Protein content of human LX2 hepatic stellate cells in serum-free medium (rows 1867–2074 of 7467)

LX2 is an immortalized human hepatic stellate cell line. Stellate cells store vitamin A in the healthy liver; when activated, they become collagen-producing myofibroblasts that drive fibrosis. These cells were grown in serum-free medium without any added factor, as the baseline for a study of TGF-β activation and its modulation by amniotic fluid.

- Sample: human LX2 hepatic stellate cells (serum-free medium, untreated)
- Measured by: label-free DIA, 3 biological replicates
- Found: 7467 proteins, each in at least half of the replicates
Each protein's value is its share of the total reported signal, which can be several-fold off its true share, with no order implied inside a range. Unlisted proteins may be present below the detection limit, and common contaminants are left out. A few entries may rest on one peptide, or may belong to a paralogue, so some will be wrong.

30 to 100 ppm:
gene name	accession
AAMP	Q13685
ABHD14B	Q96IU4
ACAP1	Q15027
ACO1	P21399
ACTR1B	P42025
AFDN	P55196
AGK	Q53H12
AHSA1	O95433
ALDH1B1	P30837
ALDH2	P05091
AMPD2	Q01433
ANKHD1	Q8IWZ3
ANTXR1	Q9H6X2
AP3M1	Q9Y2T2
API5	Q9BZZ5
APP	P05067
APRT	P07741
ASF1B	Q9NVP2
ASL	P04424
ASPH	Q12797
ATG3	Q9NT62
ATG9A	Q7Z3C6
ATOX1	O00244
AUP1	Q9Y679
BCAP29	Q9UHQ4
BCKDHA	P12694
CAPN5	O15484
CAPRIN1	Q14444
CCDC12	Q8WUD4
CCDC43	Q96MW1
CCN1	O00622
CCNB1	P14635
CDV3	Q9UKY7
CLPB	Q9H078
CNOT3	O75175
CNPY3	Q9BT09
CNTNAP1	P78357
COA3	Q9Y2R0
COMT	P21964
COPS6	Q7L5N1
CRKL	P46109
CRTAP	O75718
CTIF	O43310
CYBRD1	Q53TN4
DDX39A	O00148
DECR1	Q16698
DHRS4	Q9BTZ2
DHX16	O60231
DHX30	Q7L2E3
DNAJC5	Q9H3Z4
DNAJC8	O75937
DOCK11	Q5JSL3
DOCK7	Q96N67
ECPAS	Q5VYK3
EIF2B1	Q14232
ELAC2	Q9BQ52
ELOB	Q15370
EMC4	Q5J8M3
EXOC4	Q96A65
F3	P13726
FAHD1	Q6P587
FANCI	Q9NVI1
FECH	P22830
FGF2	P09038
FMC1	Q96HJ9
FNDC3A	Q9Y2H6
FUT8	Q9BYC5
GCLM	P48507
GEMIN4	P57678
GFUS	Q13630
GLB1	P16278
GLG1	Q92896
GNPNAT1	Q96EK6
GOPC	Q9HD26
GPD2	P43304
GPRC5A	Q8NFJ5
GTF2B	Q00403
HIBADH	P31937
HMGA1	P17096
HTRA2	O43464
IRS1	P35568
ITM2B	Q9Y287
ITSN2	Q9NZM3
JTB	O76095
KIF23	Q02241
KIF2A	O00139
L1CAM	P32004
L2HGDH	Q9H9P8
LARS2	Q15031
LDLR	P01130
LMAN2L	Q9H0V9
MAGOH	P61326
MARCHF5	Q9NX47
MECR	Q9BV79
MED6	O75586
METAP1	P53582
MPP1	Q00013
MRPL39	Q9NYK5
MRPL41	Q8IXM3
MRPL58	Q14197
MRPS12	O15235
MRPS34	P82930
MTREX	P42285
MYH14	Q7Z406
MYO18A	Q92614
MYO5A	Q9Y4I1
NAA25	Q14CX7
NCAPG	Q9BPX3
NDC1	Q9BTX1
NDC80	O14777
NDUFB9	Q9Y6M9
NDUFV1	P49821
NELFB	Q8WX92
NELFE	P18615
NENF	Q9UMX5
NUMBL	Q9Y6R0
NUP54	Q7Z3B4
NUP85	Q9BW27
OSGEP	Q9NPF4
PCLAF	Q15004
PDP1	Q9P0J1
PDS5B	Q9NTI5
PELO	Q9BRX2
PEX3	P56589
PFDN1	O60925
PGM3	O95394
PHKB	Q93100
PHLDB2	Q86SQ0
PLOD1	Q02809
POLA2	Q14181
POLR2A	P24928
PPID	Q08752
PPIP5K2	O43314
PPP1R12C	Q9BZL4
PPP1R8	Q12972
PPP2R1B	P30154
PPP6R2	O75170
PREP	P48147
PRIM2	P49643
PRKAA1	Q13131
PRKAG1	P54619
PRRC2A	P48634
PSAP	P07602
PTPRF	P10586
PYGM	P11217
Q6ZSR9	Q6ZSR9
QNG1	Q5T6V5
RAB22A	Q9UL26
RAP1GDS1	P52306
RCN3	Q96D15
RFC4	P35249
RPL10	P27635
RPL38	P63173
RPL9	P32969
RPS16	P62249
RPS5	P46782
RPS6KA4	O75676
RRAGC	Q9HB90
RTF1	Q92541
SAMM50	Q9Y512
SCAF11	Q99590
SCCPDH	Q8NBX0
SCRIB	Q14160
SEC23B	Q15437
SERPINB1	P30740
SERPINB9	P50453
SKP1	P63208
SLC30A1	Q9Y6M5
SLC30A9	Q6PML9
SLC43A3	Q8NBI5
SLC4A2	P04920
SMAD3	P84022
SMCHD1	A6NHR9
SMN1	Q16637
SNRPB2	P08579
SORT1	Q99523
SPART	Q8N0X7
STAM	Q92783
STUB1	Q9UNE7
STXBP1	P61764
TBC1D15	Q8TC07
TCEAL4	Q96EI5
TGFB1I1	O43294
TIMM44	O43615
TLN2	Q9Y4G6
TMED1	Q13445
TMUB1	Q9BVT8
TNS3	Q68CZ2
TOR1B	O14657
TSR2	Q969E8
TTC1	Q99614
TUBGCP2	Q9BSJ2
TUFT1	Q9NNX1
UBA2	Q9UBT2
UCK2	Q9BZX2
UNC45A	Q9H3U1
UQCRB	P14927
VAC14	Q08AM6
VPS26A	O75436
WASHC4	Q2M389
WASL	O00401
WDR5	P61964
XPO5	Q9HAV4
YBX3	P16989
YES1	P07947
YIF1B	Q5BJH7
ZC3H14	Q6PJT7
ZNF428	Q96B54